Os03g0859600 protein (Os03g0859600) in Oryza sativa

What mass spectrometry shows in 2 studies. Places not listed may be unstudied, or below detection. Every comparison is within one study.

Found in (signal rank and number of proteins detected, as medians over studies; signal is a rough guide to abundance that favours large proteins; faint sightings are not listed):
seedling: rank 770 of 4200 (1 study)
shoot: rank 850 of 4300 (1 study)
shoot (Oryza sativa with Rhizoctonia solani): rank 990 of 4300 (1 study)